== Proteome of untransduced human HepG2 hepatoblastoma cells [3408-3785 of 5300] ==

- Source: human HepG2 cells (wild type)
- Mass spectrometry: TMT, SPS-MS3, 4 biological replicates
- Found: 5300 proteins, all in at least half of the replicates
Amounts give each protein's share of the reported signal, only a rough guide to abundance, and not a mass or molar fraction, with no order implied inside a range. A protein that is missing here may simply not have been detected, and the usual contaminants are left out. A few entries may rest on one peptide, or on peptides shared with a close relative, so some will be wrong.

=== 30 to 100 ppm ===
ABCA1 (Phospholipid-transporting ATPase ABCA1); ABCB7 (Iron-sulfur clusters transporter ABCB7, mitochondrial); ABCF3 (ATP-binding cassette sub-family F member 3); ABHD16A (Phosphatidylserine lipase ABHD16A); ABR (Active breakpoint cluster region-related protein); ACOT9 (Acyl-coenzyme A thioesterase 9, mitochondrial); ACP6 (Lysophosphatidic acid phosphatase type 6); ACSS2 (Acetyl-coenzyme A synthetase, cytoplasmic); ACTR5 (Actin-related protein 5); AFG2B (ATPase family gene 2 protein homolog B); AGPAT1 (1-acyl-sn-glycerol-3-phosphate acyltransferase alpha); AKR1D1 (Aldo-keto reductase family 1 member D1); ALG6 (Dolichyl pyrophosphate Man9GlcNAc2 alpha-1,3-glucosyltransferase); AMDHD1 (Probable imidazolonepropionase); ANKHD1 (Ankyrin repeat and KH domain-containing protein 1); ANKRD28 (Serine/threonine-protein phosphatase 6 regulatory ankyrin repeat subunit A); ANKRD46 (Ankyrin repeat domain-containing protein 46); ANKRD52 (Serine/threonine-protein phosphatase 6 regulatory ankyrin repeat subunit C); ARHGEF2 (Rho guanine nucleotide exchange factor 2); ARHGEF7 (Rho guanine nucleotide exchange factor 7); ARL2BP (ADP-ribosylation factor-like protein 2-binding protein); ATG101 (Autophagy-related protein 101); ATOX1 (Copper transport protein ATOX1); ATP5MC3 (ATP synthase F(0) complex subunit C3, mitochondrial); ATP5MJ (ATP synthase F(0) complex subunit j, mitochondrial); ATP6V0A2 (V-type proton ATPase 116 kDa subunit a 2); ATP6V1F (V-type proton ATPase subunit F); ATR (Serine/threonine-protein kinase ATR).
B4GAT1 (Beta-1,4-glucuronyltransferase 1); BANP (Protein BANP); BCKDK (Branched-chain alpha-ketoacid dehydrogenase kinase); BID (BH3-interacting domain death agonist); BRAF (Serine/threonine-protein kinase B-raf); C11orf54 (Ester hydrolase C11orf54); C1orf122 (Uncharacterized protein C1orf122); C2CD5 (C2 domain-containing protein 5); CA5A (Carbonic anhydrase 5A, mitochondrial); CALM3 (Calmodulin-3); CAPN2 (Calpain-2 catalytic subunit); CASC3 (Protein CASC3); CASKIN2 (Caskin-2); CASP6 (Caspase-6); CASP7 (Caspase-7); CAVIN1 (Caveolae-associated protein 1); CBL (E3 ubiquitin-protein ligase CBL); CBX2 (Chromobox protein homolog 2); CCDC97 (Coiled-coil domain-containing protein 97); CCNH (Cyclin-H); CDK13 (Cyclin-dependent kinase 13); CDK7 (Cyclin-dependent kinase 7); CDKN2A (Cyclin-dependent kinase inhibitor 2A); CERS2 (Ceramide synthase 2); CERS4 (Ceramide synthase 4); CERT1 (Ceramide transfer protein); CFAP100 (Cilia- and flagella-associated protein 100); CHEK2 (Serine/threonine-protein kinase Chk2).
CHKA (Choline kinase alpha); CHM (Rab proteins geranylgeranyltransferase component A 1); CHMP1B (Charged multivesicular body protein 1b); CHMP2B (Charged multivesicular body protein 2b); CHMP3 (Charged multivesicular body protein 3); CHUK (Inhibitor of nuclear factor kappa-B kinase subunit alpha); CLCC1 (Chloride channel CLIC-like protein 1); CLPTM1L (Lipid scramblase CLPTM1L); CMBL (Carboxymethylenebutenolidase homolog); COIL (Coilin); COMMD4 (COMM domain-containing protein 4); COMMD6 (COMM domain-containing protein 6); COX6C (Cytochrome c oxidase subunit 6C); CP (Ceruloplasmin); CRTC1 (CREB-regulated transcription coactivator 1); CRYBG1 (Beta/gamma crystallin domain-containing protein 1); CSTF2 (Cleavage stimulation factor subunit 2); CWC27 (Spliceosome-associated protein CWC27 homolog); CYP4F3 (Cytochrome P450 4F3); DAAM1 (Disheveled-associated activator of morphogenesis 1); DAPK3 (Death-associated protein kinase 3); DBR1 (Lariat debranching enzyme); DCAF1 (DDB1- and CUL4-associated factor 1); DCAF4 (DDB1- and CUL4-associated factor 4); DDX11 (ATP-dependent DNA helicase DDX11); DFFA (DNA fragmentation factor subunit alpha); DHFR (Dihydrofolate reductase); DHX32 (Putative pre-mRNA-splicing factor ATP-dependent RNA helicase DHX32).
DMAC1 (Distal membrane-arm assembly complex protein 1); DMAC2L (ATP synthase subunit s, mitochondrial); DMAP1 (DNA methyltransferase 1-associated protein 1); DNMT3A (DNA (cytosine-5)-methyltransferase 3A); DPF2 (Zinc finger protein ubi-d4); DTWD2 (tRNA-uridine aminocarboxypropyltransferase 2); ECD (Protein ecdysoneless homolog); EFNA1 (Ephrin-A1); ELF1 (ETS-related transcription factor Elf-1); ENDOD1 (Endonuclease domain-containing 1 protein); ENTPD2 (Ectonucleoside triphosphate diphosphohydrolase 2); ENTPD5 (Nucleoside diphosphate phosphatase ENTPD5); EPB41L1 (Band 4.1-like protein 1); EPDR1 (Mammalian ependymin-related protein 1); EPS8L3 (Epidermal growth factor receptor kinase substrate 8-like protein 3); ERCC3 (General transcription and DNA repair factor IIH helicase/translocase subunit XPB); ESCO2 (N-acetyltransferase ESCO2); ETNPPL (Ethanolamine-phosphate phospho-lyase); EXOSC8 (Exosome complex component RRP43); FAF2 (FAS-associated factor 2); FAIM (Fas apoptotic inhibitory molecule 1); FAM177A1 (Protein FAM177A1); FAM20B (Glycosaminoglycan xylosylkinase); FAM32A (Protein FAM32A); FARP2 (Isoform of O94887, FERM, ARHGEF and pleckstrin domain-containing protein 2); FAS (Tumor necrosis factor receptor superfamily member 6); FBXL6 (F-box/LRR-repeat protein 6); FGFR4 (Fibroblast growth factor receptor 4).
FKBP14 (Peptidyl-prolyl cis-trans isomerase FKBP14); FLYWCH2 (FLYWCH family member 2); FOCAD (Focadhesin); FOXN3 (Forkhead box protein N3); FRA10AC1 (Protein FRA10AC1); FSAF1 (40S small subunit processome assembly factor 1); FUCA2 (Plasma alpha-L-fucosidase); FYTTD1 (UAP56-interacting factor); GCLM (Glutamate--cysteine ligase regulatory subunit); GM2A (Ganglioside GM2 activator); GMFB (Glia maturation factor beta); GOLIM4 (Golgi integral membrane protein 4); GOLM2 (Protein GOLM2); GPALPP1 (GPALPP motifs-containing protein 1); GREB1 (Protein GREB1); GRWD1 (Glutamate-rich WD repeat-containing protein 1); GSK3A (Glycogen synthase kinase-3 alpha); GSK3B (Glycogen synthase kinase-3 beta); GSTM4 (Glutathione S-transferase Mu 4); GTF2F1 (General transcription factor IIF subunit 1); HAUS1 (HAUS augmin-like complex subunit 1); HAUS3 (HAUS augmin-like complex subunit 3); HBB (Hemoglobin subunit beta); HELZ (Probable helicase with zinc finger domain); HELZ2 (3'-5' exoribonuclease HELZ2); HIRA (Protein HIRA); HLTF (Helicase-like transcription factor); HMMR (Hyaluronan mediated motility receptor).
HNRNPH2 (Heterogeneous nuclear ribonucleoprotein H2); HS1BP3 (HCLS1-binding protein 3); HSD17B8 ((3R)-3-hydroxyacyl-CoA dehydrogenase); HSD3B7 (3 beta-hydroxysteroid dehydrogenase type 7); HTATSF1 (17S U2 SnRNP complex component HTATSF1); HTRA2 (Serine protease HTRA2, mitochondrial); IGFBP1 (Insulin-like growth factor-binding protein 1); INTS8 (Integrator complex subunit 8); ITSN1 (Intersectin-1); ITSN2 (Intersectin-2); JAGN1 (Protein jagunal homolog 1); KANK4 (KN motif and ankyrin repeat domain-containing protein 4); KIAA0319L (Dyslexia-associated protein KIAA0319-like protein); KIF19 (Kinesin-like protein KIF19); KIF1B (Kinesin-like protein KIF1B); KIF2C (Kinesin-like protein KIF2C); KIFC1 (Kinesin-like protein KIFC1); KLHDC4 (Kelch domain-containing protein 4); KMT2D (Histone-lysine N-methyltransferase 2D); KRTCAP2 (Dolichyl-diphosphooligosaccharide--protein glycosyltransferase subunit KCP2); KTI12 (Protein KTI12 homolog); KYAT1 (Kynurenine--oxoglutarate transaminase 1); L3HYPDH (Trans-3-hydroxy-L-proline dehydratase); LCORL (Ligand-dependent nuclear receptor corepressor-like protein); LENG8 (Leukocyte receptor cluster member 8); LIG4 (DNA ligase 4); LPCAT2 (Lysophosphatidylcholine acyltransferase 2); LRCH3 (DISP complex protein LRCH3).
LRRC20 (Leucine-rich repeat-containing protein 20); LRRFIP2 (Leucine-rich repeat flightless-interacting protein 2); LSM7 (U6 snRNA-associated Sm-like protein LSm7); MAD1L1 (Mitotic spindle assembly checkpoint protein MAD1); MAEA (E3 ubiquitin-protein transferase MAEA); MAGED1 (Melanoma-associated antigen D1); MAGED2 (Melanoma-associated antigen D2); MAGI1 (Membrane-associated guanylate kinase, WW and PDZ domain-containing protein 1); MAP3K2 (Mitogen-activated protein kinase kinase kinase 2); MAP4K5 (Mitogen-activated protein kinase kinase kinase kinase 5); MAPKAPK3 (MAP kinase-activated protein kinase 3); MBD3 (Methyl-CpG-binding domain protein 3); MCU (Calcium uniporter protein, mitochondrial); MED29 (Mediator of RNA polymerase II transcription subunit 29); METTL3 (N(6)-adenosine-methyltransferase catalytic subunit METTL3); METTL9 (Protein-L-histidine N-pros-methyltransferase); MFN1 (Mitofusin-1); MGST1 (Microsomal glutathione S-transferase 1); MIA3 (Transport and Golgi organization protein 1 homolog); MICALL1 (MICAL-like protein 1); MIOS (GATOR2 complex protein MIOS); MLST8 (Target of rapamycin complex subunit LST8); MLYCD (Malonyl-CoA decarboxylase, mitochondrial); MMAA (Methylmalonic aciduria type A protein, mitochondrial); MPRIP (Myosin phosphatase Rho-interacting protein); MRPL34 (Large ribosomal subunit protein bL34m); MRPL50 (Large ribosomal subunit protein mL50); MRPL53 (Large ribosomal subunit protein mL53).
MSL1 (Male-specific lethal 1 homolog); MTERF4 (Transcription termination factor 4, mitochondrial); MTF2 (Metal-response element-binding transcription factor 2); MUL1 (Mitochondrial ubiquitin ligase activator of NFKB 1); MYCBP2 (E3 ubiquitin-protein ligase MYCBP2); MYL6B (Myosin light chain 6B); NAA20 (N-alpha-acetyltransferase 20); NAGK (N-acetyl-D-glucosamine kinase); NCAPH (Condensin complex subunit 2); NCKIPSD (NCK-interacting protein with SH3 domain); NDUFA7 (NADH dehydrogenase [ubiquinone] 1 alpha subcomplex subunit 7); NDUFAF3 (NADH dehydrogenase [ubiquinone] 1 alpha subcomplex assembly factor 3); NDUFS7 (NADH dehydrogenase [ubiquinone] iron-sulfur protein 7, mitochondrial); NECAP1 (Adaptin ear-binding coat-associated protein 1); NEDD4 (E3 ubiquitin-protein ligase NEDD4); NGEF (Ephexin-1); NHERF2 (Na(+)/H(+) exchange regulatory cofactor NHE-RF2); NOL7 (U3 small nucleolar RNA-associated protein NOL7); NOM1 (Nucleolar MIF4G domain-containing protein 1); NOP53 (Ribosome biogenesis protein NOP53); NSMCE1 (Non-structural maintenance of chromosomes element 1 homolog); NUBP1 (Cytosolic Fe-S cluster assembly factor NUBP1); NUDT16 (U8 snoRNA-decapping enzyme); NUDT8 (Mitochondrial coenzyme A diphosphatase NUDT8); NUP35 (Nucleoporin NUP35); NUP58 (Nucleoporin p58/p45); OCIAD1 (OCIA domain-containing protein 1); OCRL (Inositol polyphosphate 5-phosphatase OCRL).
OGA (Protein O-GlcNAcase); ORM1 (Alpha-1-acid glycoprotein 1); OSGEPL1 (tRNA N6-adenosine threonylcarbamoyltransferase, mitochondrial); OSMR (Oncostatin-M-specific receptor subunit beta); OXA1L (Mitochondrial inner membrane protein OXA1L); PAFAH1B2 (Platelet-activating factor acetylhydrolase IB subunit alpha2); PALM2AKAP2 (PALM2-AKAP2 fusion protein); PALS1 (Protein PALS1); PARD6B (Partitioning defective 6 homolog beta); PARP14 (Protein mono-ADP-ribosyltransferase PARP14); PARVA (Alpha-parvin); PDZK1 (Na(+)/H(+) exchange regulatory cofactor NHE-RF3); PEX14 (Peroxisomal membrane protein PEX14); PFKFB2 (6-phosphofructo-2-kinase/fructose-2,6-bisphosphatase 2); PHYH (Phytanoyl-CoA dioxygenase, peroxisomal); PIKFYVE (1-phosphatidylinositol 3-phosphate 5-kinase); PIP4K2C (Phosphatidylinositol 5-phosphate 4-kinase type-2 gamma); PITHD1 (PITH domain-containing protein 1); PLEKHF2 (Pleckstrin homology domain-containing family F member 2); PLG (Plasminogen); PMS2 (Mismatch repair endonuclease PMS2); POLE (DNA polymerase epsilon catalytic subunit A); PPARD (Peroxisome proliferator-activated receptor delta); PPFIBP1 (Liprin-beta-1); PPIH (Peptidyl-prolyl cis-trans isomerase H); PPP1R10 (Serine/threonine-protein phosphatase 1 regulatory subunit 10); PPP1R13L (RelA-associated inhibitor); PPP1R9B (Neurabin-2).
PRKCD (Protein kinase C delta type); PSMB8 (Proteasome subunit beta type-8); PSME3IP1 (PSME3-interacting protein); PTPN2 (Tyrosine-protein phosphatase non-receptor type 2); RAB12 (Ras-related protein Rab-12); RABEPK (Rab9 effector protein with kelch motifs); RAD23A (UV excision repair protein RAD23 homolog A); RBBP5 (Retinoblastoma-binding protein 5); RBIS (Ribosomal biogenesis factor); RBMX2 (RNA-binding motif protein, X-linked 2); RBP4 (Retinol-binding protein 4); RBPJ (Recombining binding protein suppressor of hairless); RBPMS (RNA-binding protein with multiple splicing); RETREG3 (Reticulophagy regulator 3); RFT1 (Man(5)GlcNAc(2)-PP-dolichol translocation protein RFT1); RIOX1 (Ribosomal oxygenase 1); RIPOR1 (Rho family-interacting cell polarization regulator 1); RMDN1 (Regulator of microtubule dynamics protein 1); RNASEH2A (Ribonuclease H2 subunit A); RNF114 (E3 ubiquitin-protein ligase RNF114); RNF2 (E3 ubiquitin-protein ligase RING2); RNF25 (E3 ubiquitin-protein ligase RNF25); RPF1 (Ribosome production factor 1); RPF2 (Ribosome production factor 2 homolog); RPGRIP1L (Protein fantom); RPIA (Ribose-5-phosphate isomerase); RPL37 (Large ribosomal subunit protein eL37); RPP40 (Ribonuclease P protein subunit p40).
RPS29 (Small ribosomal subunit protein uS14); RPTOR (Regulatory-associated protein of mTOR); RPUSD3 (Mitochondrial mRNA pseudouridine synthase RPUSD3); RRAS2 (Ras-related protein R-Ras2); RRP36 (Ribosomal RNA processing protein 36 homolog); RXRB (Retinoic acid receptor RXR-beta); SAFB (Scaffold attachment factor B1); SARS2 (Serine--tRNA ligase, mitochondrial); SCAF1 (Splicing factor, arginine/serine-rich 19); SCAMP2 (Secretory carrier-associated membrane protein 2); SCPEP1 (Retinoid-inducible serine carboxypeptidase); SCRN1 (Secernin-1); SDCBP (Syntenin-1); SEC11A (Signal peptidase complex catalytic subunit SEC11A); SEC61B (Protein transport protein Sec61 subunit beta); SEH1L (Nucleoporin SEH1); SEPTIN10 (Septin-10); SERGEF (Secretion-regulating guanine nucleotide exchange factor); SESTD1 (SEC14 domain and spectrin repeat-containing protein 1); SH3PXD2A (SH3 and PX domain-containing protein 2A); SLC26A6 (Solute carrier family 26 member 6); SLC35A2 (UDP-galactose translocator); SLC38A1 (Sodium-coupled neutral amino acid symporter 1); SLC39A14 (Metal cation symporter ZIP14); SLC44A1 (Choline transporter-like protein 1); SLC7A11 (Cystine/glutamate transporter); SLC7A5 (Large neutral amino acids transporter small subunit 1); SLC7A6OS (Probable RNA polymerase II nuclear localization protein SLC7A6OS).
SMYD5 (Protein-lysine N-trimethyltransferase SMYD5); SNX4 (Sorting nexin-4); SORBS1 (Sorbin and SH3 domain-containing protein 1); SORBS2 (Sorbin and SH3 domain-containing protein 2); SRA1 (Steroid receptor RNA activator 1); SRSF6 (Serine/arginine-rich splicing factor 6); STAM2 (Signal transducing adapter molecule 2); STAT2 (Signal transducer and activator of transcription 2); STK24 (Serine/threonine-protein kinase 24); STK26 (Serine/threonine-protein kinase 26); STRIP1 (Striatin-interacting protein 1); STRN4 (Striatin-4); SUDS3 (Sin3 histone deacetylase corepressor complex component SDS3); SUMF2 (Inactive C-alpha-formylglycine-generating enzyme 2); SUMO1 (Small ubiquitin-related modifier 1); SUMO3 (Small ubiquitin-related modifier 3); SUPT4H1 (Transcription elongation factor SPT4); SUZ12 (Polycomb protein SUZ12); SYNE3 (Nesprin-3); TAP2 (Antigen peptide transporter 2); TASOR (Protein TASOR); TCEA3 (Transcription elongation factor A protein 3); TES (Testin); THOC6 (THO complex subunit 6); TIMELESS (Protein timeless homolog); TMED5 (Transmembrane emp24 domain-containing protein 5); TMEM30A (Cell cycle control protein 50A); TMF1 (TATA element modulatory factor).
TMX2 (Thioredoxin-related transmembrane protein 2); TMX3 (Protein disulfide-isomerase TMX3); TOP3A (DNA topoisomerase 3-alpha); TP53RK (EKC/KEOPS complex subunit TP53RK); TPRG1L (Tumor protein p63-regulated gene 1-like protein); TRA2A (Transformer-2 protein homolog alpha); TRIM4 (E3 ubiquitin-protein ligase TRIM4); TRIP10 (Cdc42-interacting protein 4); TRMU (Mitochondrial tRNA-specific 2-thiouridylase 1); TSC2 (Tuberin); TTC27 (Tetratricopeptide repeat protein 27); TUT7 (Terminal uridylyltransferase 7); TXNRD2 (Thioredoxin reductase 2, mitochondrial); TYMS (Thymidylate synthase); UBA5 (Ubiquitin-like modifier-activating enzyme 5); UBAP1 (Ubiquitin-associated protein 1); UCK2 (Uridine-cytidine kinase 2); UEVLD (Ubiquitin-conjugating enzyme E2 variant 3); UFSP2 (Ufm1-specific protease 2); USP15 (Ubiquitin carboxyl-terminal hydrolase 15); USP19 (Ubiquitin carboxyl-terminal hydrolase 19); USP24 (Ubiquitin carboxyl-terminal hydrolase 24); UTP25 (U3 small nucleolar RNA-associated protein 25 homolog); VAMP7 (Vesicle-associated membrane protein 7); VMA12 (Vacuolar ATPase assembly protein VMA12); VPS52 (Vacuolar protein sorting-associated protein 52 homolog); VTN (Vitronectin); WASF1 (Actin-binding protein WASF1).
WDR45B (WD repeat domain phosphoinositide-interacting protein 3); WIPF2 (WAS/WASL-interacting protein family member 2); XPNPEP3 (Xaa-Pro aminopeptidase 3); XRCC4 (DNA repair protein XRCC4); YIPF1 (Protein YIPF1); YKT6 (Synaptobrevin homolog YKT6); YTHDC1 (YTH domain-containing protein 1); YTHDF3 (YTH domain-containing family protein 3); ZC3HAV1L (Zinc finger CCCH-type antiviral protein 1-like); ZC3HC1 (Zinc finger C3HC-type protein 1); ZCCHC9 (Zinc finger CCHC domain-containing protein 9); ZFYVE1 (Zinc finger FYVE domain-containing protein 1); ZGPAT (Zinc finger CCCH-type with G patch domain-containing protein); ZNRD2 (Protein ZNRD2).